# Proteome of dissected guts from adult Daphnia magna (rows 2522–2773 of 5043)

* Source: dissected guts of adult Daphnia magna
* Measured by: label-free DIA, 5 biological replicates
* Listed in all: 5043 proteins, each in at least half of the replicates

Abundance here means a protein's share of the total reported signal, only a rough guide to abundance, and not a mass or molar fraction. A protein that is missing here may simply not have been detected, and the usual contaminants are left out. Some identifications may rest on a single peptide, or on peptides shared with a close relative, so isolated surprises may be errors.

Glucosamine 6-phosphate N-acetyltransferase (APZ42_032298): 26 ppm; Uncharacterized protein (APZ42_015547): 26 ppm; Smoothelin domain-containing protein (APZ42_032063): 26 ppm; SURF1-like protein (APZ42_022692): 26 ppm; Selenide (APZ42_012016): 26 ppm; 26S proteasome non-ATPase regulatory subunit 5 (APZ42_017932): 25 ppm; Cirhin (APZ42_024016): 25 ppm; Uncharacterized protein (APZ42_010942): 25 ppm; Leucine-rich repeat-containing protein (APZ42_012478): 25 ppm; Peptidyl-prolyl cis-trans isomerase E (APZ42_026037): 25 ppm; Putative Syntaxin (APZ42_013321): 25 ppm; Putative EH domain-containing protein 2 (APZ42_020710): 25 ppm; Nucleotide exchange factor SIL1 (APZ42_022336): 25 ppm; Angio-associated migratory cell protein (APZ42_020407): 25 ppm; Calcium-transporting ATPase (APZ42_026910): 25 ppm.
Putative Cytochrome P450 4aa1 (APZ42_022367): 25 ppm; Ubiquitinyl hydrolase 1 (APZ42_033875): 25 ppm; Serine hydrolase (APZ42_011739): 25 ppm, seen in 4 of 5; FACT complex subunit SSRP1 (EOG090X02Z1): 25 ppm; Mothers against decapentaplegic homolog (APZ42_031733): 25 ppm; CCR4-NOT transcription complex subunit (APZ42_025064): 25 ppm; Putative Nucleolar pre-ribosomal-associated protein 1 (APZ42_016091): 25 ppm; EOG090X0ON0 (EOG090X0ON0): 25 ppm; Cytochrome P450 4V2 (APZ42_019401): 25 ppm; Putative Serine/threonine-protein kinase/endoribonuclease IRE2 (APZ42_015048): 25 ppm; E3 ubiquitin-protein ligase (APZ42_023950): 25 ppm; Beta lactamase domain (APZ42_022460): 25 ppm; Exosome complex component MTR3 (APZ42_016064): 25 ppm; Oxoglutarate dehydrogenase (succinyl-transferring) (APZ42_022279): 25 ppm; RNA helicase (APZ42_013259): 25 ppm.
RNA-binding protein Nova-1 (APZ42_016490): 25 ppm; 39S ribosomal protein L46, mitochondrial (APZ42_019457): 25 ppm; RING-type E3 ubiquitin transferase (EOG090X03TK): 25 ppm; Serine threonine-protein kinase (APZ42_028593): 25 ppm; Putative Sp5-related transcription factor (APZ42_030488): 25 ppm; Fatty-acid amide hydrolase 2 (APZ42_013334): 25 ppm; Protein Peter pan (APZ42_015018): 25 ppm; Nucleoporin p58/p45 (APZ42_029205): 25 ppm; 1-acyl-sn-glycerol-3-phosphate acyltransferase (APZ42_017493): 25 ppm; Guanine nucleotide-binding protein G(O) subunit alpha 1 (APZ42_011769): 25 ppm; EOG090X0ESA (EOG090X0ESA): 25 ppm; Ras-related GTP-binding protein A (APZ42_014727): 25 ppm; Alcohol dehydrogenase (NADP(+)) (APZ42_015554): 25 ppm; Uncharacterized protein (APZ42_023267): 25 ppm; Transcription factor HNF-4 (APZ42_021359): 25 ppm.
Precursor RNA processing 3 (APZ42_012049): 25 ppm; Cux N-terminal domain-containing protein (APZ42_028122): 25 ppm; Histidine triad nucleotide-binding protein (APZ42_020241): 25 ppm; Arb2 domain-containing protein (APZ42_022514): 25 ppm; Hydroxyacid oxidase 1 (APZ42_022458): 25 ppm; Ferrochelatase (APZ42_021627): 25 ppm; Methionine synthase (APZ42_013795): 25 ppm; SEC14 protein 2 (APZ42_015852): 24 ppm; E3 ubiquitin-protein ligase RNF185 (APZ42_030315): 24 ppm; Pleiotropic regulator 1 (EOG090X03RP): 24 ppm; Thioredoxin domain-containing protein (APZ42_034433): 24 ppm; 4-hydroxy-2-oxoglutarate aldolase, mitochondrial (APZ42_016500): 24 ppm; Armadillo repeat-containing protein (APZ42_030479): 24 ppm; Membrane-associated protein Hem (APZ42_019129): 24 ppm; RING-type domain-containing protein (APZ42_000385): 24 ppm.
60S ribosomal export protein NMD3 (APZ42_026098): 24 ppm; DNA helicase (APZ42_027423): 24 ppm; G protein-coupled receptor kinase (APZ42_016625): 24 ppm; Uncharacterized protein (APZ42_006082): 24 ppm; Integrin beta (APZ42_018949): 24 ppm; Uncharacterized protein (APZ42_024546): 24 ppm; Exosome component (APZ42_027194): 24 ppm; Uncharacterized protein (APZ42_026715): 24 ppm; Putative Serine/threonine-protein kinase 33 (APZ42_015796): 24 ppm; Leucine-rich repeat flightless-interacting protein (APZ42_024969): 24 ppm; Uncharacterized protein (APZ42_001788): 24 ppm; Protein PTCD3, mitochondrial (APZ42_023952): 24 ppm; 60S ribosome subunit biogenesis protein NIP7 homolog (EOG090X0EWC): 24 ppm; 5'-tyrosyl-DNA phosphodiesterase (APZ42_011389): 24 ppm; Uncharacterized protein (APZ42_007433): 24 ppm.
Solute carrier family 12 member 6 (APZ42_020711): 24 ppm; EOG090X0BA8 (EOG090X0BA8): 24 ppm; Endo-beta-1,4-mannanase (APZ42_024686): 24 ppm; Solute carrier family 35 member E2 (APZ42_030577): 24 ppm; Uncharacterized protein (APZ42_033105): 24 ppm; Putative CCCTC-binding factor protein (APZ42_028982): 24 ppm; Acyl-CoA synthetase family member (APZ42_018615): 24 ppm; ATP-dependent RNA helicase (APZ42_012733): 24 ppm; Proton-coupled amino acid transporter (APZ42_025765): 24 ppm; Protein vav-like protein (APZ42_027135): 24 ppm; 39S ribosomal protein L38 (APZ42_004048): 24 ppm; Breast cancer anti-estrogen resistance protein 1 (APZ42_034304): 24 ppm; Peptidase_M14 domain-containing protein (APZ42_032641): 24 ppm; Signal recognition particle 14 kDa protein (APZ42_014889): 24 ppm; Bestrophin homolog (APZ42_014915): 24 ppm.
Putative cGMP-dependent protein kinase (APZ42_021120): 24 ppm; RRP15-like protein (APZ42_021814): 24 ppm; Afadin (APZ42_017130): 24 ppm; Nuclear pore complex protein Nup155 (APZ42_000921): 24 ppm; Nucleolar GTP-binding protein 2 (APZ42_013947): 24 ppm; CLIP-associating protein (APZ42_010944): 24 ppm; Muscle-specific protein (APZ42_018312): 24 ppm; dTMP kinase (APZ42_025332): 24 ppm; Tetratricopeptide repeat protein 7A (APZ42_018255): 24 ppm; Nuclear pore complex Nup153-like protein (APZ42_031077): 24 ppm; Ankyrin-1 (APZ42_032618): 24 ppm; Peptidyl-prolyl cis-trans isomerase (APZ42_026112): 24 ppm; Phosphatidylinositol 5-phosphate 4-kinase (APZ42_014697): 24 ppm; Nicotinamide N-methyltransferase (APZ42_015123): 24 ppm; Matrix-remodeling-associated protein 7 helical domain-containing protein (APZ42_026259): 24 ppm.
Erlin-1 endoplasmic reticulum lipid raft-associated protein 1 stomatin-prohibitin-flotillin-hflc/k domain-containing protein 1 spfh domain-containing protein 1 protein ke04 (APZ42_018074): 24 ppm; Exocyst complex component 2 (APZ42_015382): 24 ppm; Protein-histidine N-methyltransferase (APZ42_022188): 24 ppm; Cation-transporting ATPase (APZ42_031785): 24 ppm; Large ribosomal subunit protein mL62 (EOG090X0JCO): 23 ppm; Mannose-6-phosphate isomerase (EOG090X07LH): 23 ppm; CUB domain-containing protein (APZ42_019996): 23 ppm; Dedicator of cytokinesis protein 5 (APZ42_023578): 23 ppm; Coiled-coil domain-containing protein 12 (APZ42_012044): 23 ppm; Chromatin-remodeling complex ATPase chain Iswi (APZ42_012182): 23 ppm; Miniature spindles-like protein (APZ42_020982): 23 ppm; Camp-dependent protein kinase catalytic subunit (APZ42_028526): 23 ppm; Viral IAP-associated factor (APZ42_005081): 23 ppm; Ras-associated and pleckstriny domains-containing-like protein (APZ42_031982): 23 ppm; 4-coumarate--CoA ligase 3 (APZ42_014462): 23 ppm.
Putative F13E9.13 protein (APZ42_026455): 23 ppm; MON2 protein (APZ42_025796): 23 ppm; Pds5 (APZ42_018091): 23 ppm; ALG-2 interacting protein X (APZ42_026385): 23 ppm; Alanyl-tRNA editing protein Aarsd1 (APZ42_023960): 23 ppm; Aminoacylase-1 (APZ42_019384): 23 ppm; Abl interactor (APZ42_010901): 23 ppm; NFX1-type zinc finger-containing protein (APZ42_026928): 23 ppm; Fatty-acid amide hydrolase 2 (APZ42_013338): 23 ppm; Phospholipase D (APZ42_032408): 23 ppm; Guanine nucleotide exchange factor VAV2 (APZ42_025380): 23 ppm; Tetratricopeptide repeat protein 37 (APZ42_016915): 23 ppm; Nuclear pore complex protein Nup155 (APZ42_026545): 23 ppm; WH2 domain-containing protein (APZ42_027284): 23 ppm; Survival of motor neuron-related-splicing factor 30 (APZ42_026508): 23 ppm.
General transcription factor TFIIB (APZ42_034382): 23 ppm; Peptidyl-prolyl cis-trans isomerase (APZ42_024457): 23 ppm; Protein kinase domain-containing protein (APZ42_020118): 23 ppm; Cysteine-rich with EGF domain protein (APZ42_016459): 23 ppm; E3 ubiquitin-protein ligase CHIP (EOG090X0AJZ): 23 ppm; Uncharacterized protein (APZ42_033123): 23 ppm; Pre-mRNA-splicing factor SLU7 (APZ42_026161): 23 ppm; Cytochrome c oxidase assembly factor 7 (APZ42_022995): 23 ppm; Golgi SNAP receptor complex member 1 (APZ42_015885): 23 ppm; Syntaxin-5 (APZ42_018667): 23 ppm; Periodic tryptophan protein 2 (APZ42_016487): 23 ppm; Dipeptidase (APZ42_016051): 23 ppm; MMS19 nucleotide excision repair protein (APZ42_023904): 23 ppm; N4-beta-N-acetylglucosaminyl-L-asparaginase (APZ42_015043): 23 ppm; Exocyst complex component Sec8 (APZ42_022230): 23 ppm.
DNA topoisomerase I (EOG090X0296): 23 ppm; Threonylcarbamoyladenosine tRNA methylthiotransferase (APZ42_013390): 23 ppm; Oxysterol-binding protein (APZ42_019959): 23 ppm; Corrinoid adenosyltransferase (APZ42_021500): 23 ppm; C-type lectin ctl-mannose binding (APZ42_017940): 23 ppm; Peptidylprolyl isomerase domain and WD repeat-containing protein (APZ42_032301): 23 ppm; Cardinal (APZ42_026629): 23 ppm, seen in 4 of 5; Synapse-associated protein 1 (APZ42_020163): 23 ppm; Putative 3-keto-steroid reductase (APZ42_017017): 23 ppm; Putative Histone deacetylase HDAC6 protein (APZ42_028561): 23 ppm; Pre-mRNA-splicing factor ATP-dependent RNA Helicase DHX15 (APZ42_030507): 23 ppm; Phosphatidylinositol 4-kinase alpha (APZ42_028565): 23 ppm; RNA-binding motif protein 42 (APZ42_023510): 23 ppm; Tubulin gamma chain (APZ42_019002): 23 ppm; Homeotic protein female sterile (APZ42_013271): 23 ppm.
RUS1 family protein (APZ42_013952): 23 ppm; Nucleoside diphosphate kinase (APZ42_023909): 23 ppm; AarF domain-containing protein kinase 4 (APZ42_019192): 23 ppm; Protein kinase C (APZ42_027371): 23 ppm; Dolichol kinase (APZ42_027115): 23 ppm, seen in 4 of 5; Coiled-coil domain-containing protein 86 (APZ42_026113): 22 ppm; N-terminal acetyltransferase B complex subunit MDM20 homolog (APZ42_019643): 22 ppm; Dephospho-CoA kinase domain-containing protein (APZ42_013137): 22 ppm; EOG090X01QS (EOG090X01QS): 22 ppm; Glucose-6-phosphate translocase (APZ42_030788): 22 ppm; Long-chain-fatty-acid--CoA ligase ACSBG1 (APZ42_015782): 22 ppm, seen in 4 of 5; KH domain-containing protein (APZ42_014830): 22 ppm; RRM domain-containing protein (APZ42_016910): 22 ppm; 28S ribosomal protein S6, mitochondrial (APZ42_026575): 22 ppm; Ferritin (APZ42_016483): 22 ppm.
GTP:AMP phosphotransferase, mitochondrial (APZ42_024905): 22 ppm; Actin-related protein 10 (APZ42_034395): 22 ppm; Glutathione S-transferase 3, mitochondrial (APZ42_015833): 22 ppm; Rab11 family-interacting protein 4 (APZ42_024543): 22 ppm; Superoxide dismutase (dmagvtg1): 22 ppm, seen in 4 of 5; Uncharacterized protein (APZ42_006412): 22 ppm; Platelet-activating factor acetylhydrolase IB subunit beta (APZ42_027124): 22 ppm; Dynactin subunit (APZ42_030674): 22 ppm; Alpha-L-fucosidase (APZ42_019009): 22 ppm; Peptidase C14 caspase domain-containing protein (APZ42_017793): 22 ppm; Lupus LA protein sjogren Syndrome type B antigen LA/SS-B (APZ42_002072): 22 ppm; GPN-loop GTPase (EOG090X072H): 22 ppm; Alpha-(1,3)-fucosyltransferase 7 (APZ42_030301): 22 ppm; Protein-serine/threonine phosphatase (EOG090X0E4R): 22 ppm; Nuclear pore complex protein Nup205 (APZ42_027333): 22 ppm.
Notchless protein 1 (APZ42_001511): 22 ppm; MKI67 FHA domain-interacting nucleolar phosphoprotein (APZ42_015390): 22 ppm; GPI inositol-deacylase (APZ42_034479): 22 ppm; Protein kinase domain-containing protein (APZ42_016014): 22 ppm; Putative SRSF protein kinase 3 (APZ42_026673): 22 ppm; EOG090X0HAI (EOG090X0HAI): 22 ppm; Cystathionine beta-synthase (APZ42_028980): 22 ppm; Lysyl oxidase protein 4 (APZ42_016442): 22 ppm; Integrin-linked protein kinase (APZ42_020221): 22 ppm; Golgin subfamily A member (APZ42_011463): 22 ppm; GDP-Man:Man(3)GlcNAc(2)-PP-Dol alpha-1,2-mannosyltransferase (APZ42_019235): 22 ppm; Ubiquitin carboxyl-terminal hydrolase 47 (APZ42_011380): 22 ppm; Ubiquinone biosynthesis protein COQ4 homolog, mitochondrial (APZ42_024456): 22 ppm; Cold shock domain-containing protein E1 (APZ42_016749): 22 ppm; Nuclear protein localization protein 4 homolog (EOG090X05T8): 22 ppm.
HEAT repeat-containing protein 1 (APZ42_023951): 22 ppm; Uncharacterized protein (APZ42_023879): 22 ppm, seen in 4 of 5; Pleckstrin domain-containing family F member (APZ42_031018): 22 ppm; Golgi resident protein GCP60 (APZ42_027259): 22 ppm; Unextended (APZ42_029690): 22 ppm; Serine threonine-protein kinase (APZ42_028701): 22 ppm; NADH dehydrogenase [ubiquinone] 1 alpha subcomplex assembly factor 3 (APZ42_015629): 22 ppm; Trafficking protein particle complex subunit 6B (APZ42_021416): 22 ppm; Glycerophosphodiester phosphodiesterase domain-containing protein (APZ42_023875): 22 ppm; Mitochondrial import inner membrane translocase subunit Tim29 (APZ42_017745): 22 ppm, seen in 4 of 5; Protein kinase domain-containing protein (APZ42_034277): 22 ppm; EOG090X0GIP (EOG090X0GIP): 22 ppm; EOG090X0ARF (EOG090X0ARF): 22 ppm; Putative Methylthioribulose-1-phosphate dehydratase (APZ42_030300): 22 ppm; DnaJ subfamily C member 7 (APZ42_026620): 22 ppm.
Putative PDZ domain-containing protein bbg-lp10 (APZ42_025686): 22 ppm; EOG090X05RX (EOG090X05RX): 22 ppm; Putative Non-specific serine/threonine protein kinase (APZ42_016102): 22 ppm; Uncharacterized protein (APZ42_020912): 22 ppm; Tubulin-folding cofactor C (APZ42_026410): 21 ppm; Serine/threonine-protein kinase RIO3 (APZ42_021470): 21 ppm; Putative Carboxypeptidase B (APZ42_026115): 21 ppm; CWF19 protein 1 (APZ42_030801): 21 ppm; EOG090X0AKT (EOG090X0AKT): 21 ppm; NFX1-type zinc finger-containing protein 1 (APZ42_026489): 21 ppm; Thyroid adenoma-associated protein (APZ42_013868): 21 ppm; 39S ribosomal protein L59, mitochondrial (APZ42_022757): 21 ppm; Chitobiosyldiphosphodolichol beta-mannosyltransferase (APZ42_002101): 21 ppm; Csl4 (APZ42_023764): 21 ppm; Succinate dehydrogenase assembly factor 4, mitochondrial (APZ42_027427): 21 ppm.
Probable U3 small nucleolar RNA-associated protein 11 (APZ42_029642): 21 ppm; Fibronectin type-III domain-containing protein (APZ42_015725): 21 ppm; 27 kDa hemolymph protein (APZ42_018530): 21 ppm; Transportin-1 (APZ42_020255): 21 ppm; Chromatin assembly factor 1 subunit B (APZ42_018681): 21 ppm, seen in 4 of 5; MON2 protein (APZ42_023350): 21 ppm; Myb-binding protein 1A (APZ42_015737): 21 ppm; Radical S-adenosyl methionine domain-containing protein 2 (APZ42_022759): 21 ppm; Putative Aminopeptidase N (APZ42_014896): 21 ppm, seen in 4 of 5; SET and MYND domain-containing 5 protein (APZ42_019263): 21 ppm; Gtp-binding protein parf partner of arf (APZ42_018623): 21 ppm; NOC3-like protein (APZ42_018840): 21 ppm.